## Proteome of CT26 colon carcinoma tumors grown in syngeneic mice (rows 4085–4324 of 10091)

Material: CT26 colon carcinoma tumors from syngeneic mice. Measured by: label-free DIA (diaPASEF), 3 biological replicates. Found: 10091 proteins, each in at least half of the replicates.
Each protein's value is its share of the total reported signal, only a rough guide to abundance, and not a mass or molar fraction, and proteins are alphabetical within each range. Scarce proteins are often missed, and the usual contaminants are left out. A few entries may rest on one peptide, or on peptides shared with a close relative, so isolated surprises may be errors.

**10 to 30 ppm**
Abhd6 (Monoacylglycerol lipase ABHD6) [Q8R2Y0]; Ahr (Aryl hydrocarbon receptor) [P30561]; Akap1 (A-kinase anchor protein 1, mitochondrial) [O08715]; Anapc7 (Anaphase-promoting complex subunit 7) [Q9WVM3]; Aox1 (Aldehyde oxidase 1) [O54754]; Apaf1 (Apoptotic protease-activating factor 1) [O88879]; Apcs (Serum amyloid P-component) [P12246]; Aph1a (Gamma-secretase subunit APH-1A) [Q8BVF7]; Arfgap2 (ADP-ribosylation factor GTPase-activating protein 2) [Q99K28]; Arhgap23 (Rho GTPase-activating protein 23) [Q69ZH9]; Arhgap6 (Rho GTPase-activating protein 6) [O54834]; Arhgef15 (Rho guanine nucleotide exchange factor 15) [Q5FWH6]; Ascc3 (Activating signal cointegrator 1 complex subunit 3) [E9PZJ8]; Aspm (Abnormal spindle-like microcephaly-associated protein homolog) [Q8CJ27]; Atg5 (Autophagy protein 5) [Q99J83].
Atp11b (Phospholipid-transporting ATPase IF) [Q6DFW5]; Azgp1 (Zinc-alpha-2-glycoprotein) [Q64726]; Bcl2 (Apoptosis regulator Bcl-2) [P10417]; Bloc1s1 (Biogenesis of lysosome-related organelles complex 1 subunit 1) [O55102]; Bmp2k (BMP-2-inducible protein kinase) [Q91Z96]; Bnip2 (BCL2/adenovirus E1B 19 kDa protein-interacting protein 2) [O54940]; C1d (Nuclear nucleic acid-binding protein C1D) [O35473]; C1s1 (Complement C1s-1 subcomponent) [Q8CG14]; C8a (Complement component C8 alpha chain) [Q8K182]; Camk2a (Calcium/calmodulin-dependent protein kinase type II subunit alpha) [P11798]; Cars2 (Probable cysteine--tRNA ligase, mitochondrial) [Q8BYM8]; Ccnk (Cyclin-K) [O88874]; Ccnl1 (Cyclin-L1) [Q52KE7]; Cd2ap (CD2-associated protein) [Q9JLQ0]; Cdc123 (Translation initiation factor eIF2 assembly protein) [Q8CII2].
Cgnl1 (Cingulin-like protein 1) [Q6AW69]; Chmp6 (Charged multivesicular body protein 6) [P0C0A3]; Cirbp (Cold-inducible RNA-binding protein) [P60824]; Cit (Citron Rho-interacting kinase) [P49025]; Clec2d (C-type lectin domain family 2 member D) [Q91V08]; Clp1 (Polyribonucleotide 5'-hydroxyl-kinase Clp1) [Q99LI9]; Cmas (N-acylneuraminate cytidylyltransferase) [Q99KK2]; Cmss1 (Protein CMSS1) [Q9CZT6]; Cnot11 (CCR4-NOT transcription complex subunit 11) [Q9CWN7]; Cog2 (Conserved oligomeric Golgi complex subunit 2) [Q921L5]; Cog4 (Conserved oligomeric Golgi complex subunit 4) [Q8R1U1]; Ctbs (Di-N-acetylchitobiase) [Q8R242]; Cwc15 (Spliceosome-associated protein CWC15 homolog) [Q9JHS9]; Cyp39a1 (24-hydroxycholesterol 7-alpha-hydroxylase) [Q9JKJ9]; Dcaf7 (DDB1- and CUL4-associated factor 7) [P61963].
Ddhd2 (Triacylglycerol hydrolase DDHD2) [Q80Y98]; Ddx20 (Probable ATP-dependent RNA helicase DDX20) [Q9JJY4]; Ddx49 (Probable ATP-dependent RNA helicase DDX49) [Q4FZF3]; Dera (Deoxyribose-phosphate aldolase) [Q91YP3]; Dhrsx (Polyprenol dehydrogenase) [Q8VBZ0]; Dhx57 (Putative ATP-dependent RNA helicase DHX57) [Q6P5D3]; Dip2b (Disco-interacting protein 2 homolog B) [Q3UH60]; Dmxl1 (DmX-like protein 1) [Q6PNC0]; Dnajc1 (DnaJ homolog subfamily C member 1) [Q61712]; Dolpp1 (Dolichyldiphosphatase 1) [Q9JMF7]; Dph5 (Diphthine methyl ester synthase) [Q9CWQ0]; Edf1 (Endothelial differentiation-related factor 1) [Q9JMG1]; Ehbp1l1 (EH domain-binding protein 1-like protein 1) [Q99MS7]; Eif3j1 (Eukaryotic translation initiation factor 3 subunit J-A) [Q3UGC7]; Eif4e2 (Eukaryotic translation initiation factor 4E type 2) [Q8BMB3].
Eif4g3 (Eukaryotic translation initiation factor 4 gamma 3) [Q80XI3]; Elane (Neutrophil elastase) [Q3UP87]; Elp4 (Elongator complex protein 4) [Q9ER73]; Ercc6l (DNA excision repair protein ERCC-6-like) [Q8BHK9]; Ergic2 (Endoplasmic reticulum-Golgi intermediate compartment protein 2) [Q9CR89]; Erlec1 (Endoplasmic reticulum lectin 1) [Q8VEH8]; Exo1 (Exonuclease 1) [Q9QZ11]; Fam114a1 (Protein Noxp20) [Q9D281]; Fbxo6 (F-box only protein 6) [Q9QZN4]; Flvcr1 (Choline/ethanolamine transporter FLVCR1) [B2RXV4]; Fmnl1 (Formin-like protein 1) [Q9JL26]; Frmd8 (FERM domain-containing protein 8) [Q3UFK8]; Fzd2 (Frizzled-2) [Q9JIP6]; Fzd7 (Frizzled-7) [Q61090]; Gamt (Guanidinoacetate N-methyltransferase) [O35969].
Gapdhs (Glyceraldehyde-3-phosphate dehydrogenase, testis-specific) [Q64467]; Gatad2a (Transcriptional repressor p66 alpha) [Q8CHY6]; Gatb (Glutamyl-tRNA(Gln) amidotransferase subunit B, mitochondrial) [Q99JT1]; Gfap (Glial fibrillary acidic protein) [P03995]; Gid8 (Glucose-induced degradation protein 8 homolog) [Q9D7M1]; Git2 (ARF GTPase-activating protein GIT2) [Q9JLQ2]; Gltp (Glycolipid transfer protein) [Q9JL62]; Golga3 (Golgin subfamily A member 3) [P55937]; Gopc (Golgi-associated PDZ and coiled-coil motif-containing protein) [Q8BH60]; Gpc1 (Glypican-1) [Q9QZF2]; Gpr107 (Protein GPR107) [Q8BUV8]; Gtf3c5 (General transcription factor 3C polypeptide 5) [Q8R2T8]; H1-2 (Histone H1.2) [P15864]; Hck (Tyrosine-protein kinase HCK) [P08103]; Helb (DNA helicase B) [Q6NVF4].
Helz2 (3'-5' exoribonuclease HELZ2) [E9QAM5]; Hfe (Hereditary hemochromatosis protein homolog) [P70387]; Hpse (Heparanase) [Q6YGZ1]; Hsd3b7 (3 beta-hydroxysteroid dehydrogenase type 7) [Q9EQC1]; Hypk (Huntingtin-interacting protein K) [Q9CR41]; Ift22 (Intraflagellar transport protein 22 homolog) [Q9DAI2]; Igsf8 (Immunoglobulin superfamily member 8) [Q8R366]; Ikbkb (Inhibitor of nuclear factor kappa-B kinase subunit beta) [O88351]; Ikbkg (NF-kappa-B essential modulator) [O88522]; Impdh1 (Inosine-5'-monophosphate dehydrogenase 1) [P50096]; Ints3 (Integrator complex subunit 3) [Q7TPD0]; Ints8 (Integrator complex subunit 8) [Q80V86]; Ints9 (Integrator complex subunit 9) [Q8K114]; Iqsec1 (IQ motif and SEC7 domain-containing protein 1) [Q8R0S2]; Jund (Transcription factor JunD) [P15066].
Kat7 (Histone acetyltransferase KAT7) [Q5SVQ0]; Letmd1 (LETM1 domain-containing protein 1) [Q924L1]; Lig3 (DNA ligase 3) [P97386]; Limd1 (LIM domain-containing protein 1) [Q9QXD8]; Ltb4r (Leukotriene B4 receptor 1) [O88855]; Ly6c1 (Lymphocyte antigen 6C1) [P0CW02]; Macrod1 (ADP-ribose glycohydrolase MACROD1) [Q922B1]; Mafg (Transcription factor MafG) [O54790]; Man2c1 (Alpha-mannosidase 2C1) [Q91W89]; Map2k2 (Dual specificity mitogen-activated protein kinase kinase 2) [Q63932]; Map2k3 (Dual specificity mitogen-activated protein kinase kinase 3) [O09110]; Marchf11 (E3 ubiquitin-protein ligase MARCHF11) [Q8CBH7]; Mcfd2 (Multiple coagulation factor deficiency protein 2 homolog) [Q8K5B2]; Mcl1 (Induced myeloid leukemia cell differentiation protein Mcl-1 homolog) [P97287]; Mcm3ap (Germinal-center associated nuclear protein) [Q9WUU9].
Mgll (Monoglyceride lipase) [O35678]; Mien1 (Migration and invasion enhancer 1) [Q9CQ86]; Mipep (Mitochondrial intermediate peptidase) [A6H611]; Mmgt1 (ER membrane protein complex subunit 5) [Q8K273]; Mmp14 (Matrix metalloproteinase-14) [P53690]; Mmtag2 (Multiple myeloma tumor-associated protein 2 homolog) [Q99LX5]; Mrpl16 (Large ribosomal subunit protein uL16m) [Q99N93]; Mrpl32 (Large ribosomal subunit protein bL32m) [Q9DCI9]; Mrpl55 (Large ribosomal subunit protein mL55) [Q9CZ83]; mt-Nd2 (NADH-ubiquinone oxidoreductase chain 2) [P03893]; Mterf3 (Transcription termination factor 3, mitochondrial) [Q8R3J4]; Mtmr9 (Myotubularin-related protein 9) [Q9Z2D0]; Myo1b (Unconventional myosin-Ib) [P46735]; Nadk2 (NAD kinase 2, mitochondrial) [Q8C5H8]; Nckap1l (Nck-associated protein 1-like) [Q8K1X4].
Ndfip1 (NEDD4 family-interacting protein 1) [Q8R0W6]; Nedd1 (Protein NEDD1) [P33215]; Nelfe (Negative elongation factor E) [P19426]; Nf1 (Neurofibromin) [Q04690]; Nfam1 (NFAT activation molecule 1) [Q8R4V1]; Nfyc (Nuclear transcription factor Y subunit gamma) [P70353]; Nup210 (Nuclear pore membrane glycoprotein 210) [Q9QY81]; Olfm4 (Olfactomedin-4) [Q3UZZ4]; Oplah (5-oxoprolinase) [Q8K010]; Ormdl1 (ORM1-like protein 1) [Q921I0]; Oxsm (3-oxoacyl-[acyl-carrier-protein] synthase, mitochondrial) [Q9D404]; P3h4 (Endoplasmic reticulum protein SC65) [Q8K2B0]; Pank4 (4'-phosphopantetheine phosphatase) [Q80YV4]; Parp14 (Protein mono-ADP-ribosyltransferase PARP14) [Q2EMV9]; Paxbp1 (PAX3- and PAX7-binding protein 1) [P58501].
Pdcd2 (Programmed cell death protein 2) [P46718]; Pde3a (cGMP-inhibited 3',5'-cyclic phosphodiesterase 3A) [Q9Z0X4]; Pdf (Peptide deformylase, mitochondrial) [S4R2K0]; Pdp1 ([Pyruvate dehydrogenase [acetyl-transferring]]-phosphatase 1, mitochondrial) [Q3UV70]; Pelo (Protein pelota homolog) [Q80X73]; Pf4 (Platelet factor 4) [Q9Z126]; Phf6 (PHD finger protein 6) [Q9D4J7]; Pigb (GPI alpha-1,2-mannosyltransferase 3) [Q9JJQ0]; Pipox (Peroxisomal sarcosine oxidase) [Q9D826]; Pla2r1 (Secretory phospholipase A2 receptor) [Q62028]; Plch1 (1-phosphatidylinositol 4,5-bisphosphate phosphodiesterase eta-1) [Q4KWH5]; Plxna2 (Plexin-A2) [P70207]; Plxna4 (Plexin-A4) [Q80UG2]; Polr1b (DNA-directed RNA polymerase I subunit RPA2) [P70700]; Pomgnt2 (Protein O-linked-mannose beta-1,4-N-acetylglucosaminyltransferase 2) [Q8BW41].
Ppcs (Phosphopantothenate--cysteine ligase) [Q8VDG5]; Ppfia2 (Liprin-alpha-2) [Q8BSS9]; Prcp (Lysosomal Pro-X carboxypeptidase) [Q7TMR0]; Prmt7 (Protein arginine N-methyltransferase 7) [Q922X9]; Prrx1 (Paired mesoderm homeobox protein 1) [P63013]; Psenen (Gamma-secretase subunit PEN-2) [Q9CQR7]; Ptpn12 (Tyrosine-protein phosphatase non-receptor type 12) [P35831]; Ptpn2 (Tyrosine-protein phosphatase non-receptor type 2) [Q06180]; Ptpre (Receptor-type tyrosine-protein phosphatase epsilon) [P49446]; Ptprj (Receptor-type tyrosine-protein phosphatase eta) [Q64455]; Pym1 (Partner of Y14 and mago) [Q8CHP5]; Qtrt2 (Queuine tRNA-ribosyltransferase accessory subunit 2) [B8ZXI1]; R3hdm2 (R3H domain-containing protein 2) [Q80TM6]; Rab13 (Ras-related protein Rab-13) [Q9DD03]; Rab33b (Ras-related protein Rab-33B) [O35963].
Rab7b (Ras-related protein Rab-7b) [Q8VEA8]; Rabl6 (Rab-like protein 6) [Q5U3K5]; Rarg (Retinoic acid receptor gamma) [P18911]; Rbm19 (Probable RNA-binding protein 19) [Q8R3C6]; Renbp (N-acylglucosamine 2-epimerase) [P82343]; Rexo4 (RNA exonuclease 4) [Q6PAQ4]; Riok3 (Serine/threonine-protein kinase RIO3) [Q9DBU3]; Riox2 (Ribosomal oxygenase 2) [Q8CD15]; Rnaseh2a (Ribonuclease H2 subunit A) [Q9CWY8]; Rnf114 (E3 ubiquitin-protein ligase RNF114) [Q9ET26]; Rnf2 (E3 ubiquitin-protein ligase RING2) [Q9CQJ4]; Rptor (Regulatory-associated protein of mTOR) [Q8K4Q0]; Rusf1 (RUS family member 1) [Q91W34]; Sars2 (Serine--tRNA ligase, mitochondrial) [Q9JJL8]; Sde2 (Splicing regulator SDE2) [Q8K1J5].
Senp3 (Sentrin-specific protease 3) [Q9EP97]; Serinc3 (Serine incorporator 3) [Q9QZI9]; Serpinb8 (Serpin B8) [O08800]; Sestd1 (SEC14 domain and spectrin repeat-containing protein 1) [Q80UK0]; Setx (Probable helicase senataxin) [A2AKX3]; Sil1 (Nucleotide exchange factor SIL1) [Q9EPK6]; Skap2 (Src kinase-associated phosphoprotein 2) [Q3UND0]; Slc43a2 (Large neutral amino acids transporter small subunit 4) [Q8CGA3]; Slc44a2 (Choline transporter-like protein 2) [Q8BY89]; Slmap (Sarcolemmal membrane-associated protein) [Q3URD3]; Smg7 (Nonsense-mediated mRNA decay factor SMG7) [Q5RJH6]; Smyd5 (Protein-lysine N-trimethyltransferase SMYD5) [Q3TYX3]; Stx17 (Syntaxin-17) [Q9D0I4]; Stxbp2 (Syntaxin-binding protein 2) [Q64324]; Suds3 (Sin3 histone deacetylase corepressor complex component SDS3) [Q8BR65].
Sugp1 (SURP and G-patch domain-containing protein 1) [Q8CH02]; Surf6 (Surfeit locus protein 6) [P70279]; Suz12 (Polycomb protein Suz12) [Q80U70]; Tacc1 (Transforming acidic coiled-coil-containing protein 1) [Q6Y685]; Tbc1d22a (TBC1 domain family member 22A) [Q8R5A6]; Tbxas1 (Thromboxane-A synthase) [P36423]; Thada (tRNA (32-2'-O)-methyltransferase regulator THADA) [A8C756]; Tkfc (Triokinase/FMN cyclase) [Q8VC30]; Tmco6 (Transmembrane and coiled-coil domain-containing protein 6) [Q8BQX5]; Tmem106a (Transmembrane protein 106A) [Q8VC04]; Tmem131l (Transmembrane protein 131-like) [Q3U3D7]; Tmem201 (Transmembrane protein 201) [A2A8U2]; Tmem70 (Transmembrane protein 70, mitochondrial) [Q921N7]; Tnni1 (Troponin I, slow skeletal muscle) [Q9WUZ5]; Tom1l2 (TOM1-like protein 2) [Q5SRX1].
Trappc12 (Trafficking protein particle complex subunit 12) [Q8K2L8]; Trim33 (E3 ubiquitin-protein ligase TRIM33) [Q99PP7]; Tsc22d1 (TSC22 domain family protein 1) [P62500]; Tsr2 (Pre-rRNA-processing protein TSR2 homolog) [Q8C8T8]; Uaca (Uveal autoantigen with coiled-coil domains and ankyrin repeats) [Q8CGB3]; Ube2o ((E3-independent) E2 ubiquitin-conjugating enzyme UBE2O) [Q6ZPJ3]; Ubr2 (E3 ubiquitin-protein ligase UBR2) [Q6WKZ8]; Uckl1 (Uridine-cytidine kinase-like 1) [Q91YL3]; Vsig10 (V-set and immunoglobulin domain-containing protein 10) [D3YX43]; Washc2 (WASH complex subunit 2) [Q6PGL7]; Wiz (Protein Wiz) [O88286]; Ythdc1 (YTH domain-containing protein 1) [E9Q5K9]; Znf518b (Zinc finger protein 518B) [B2RRE4]; Znf800 (Zinc finger protein 800) [Q0VEE6]; Zwilch (Protein zwilch homolog) [Q8R060].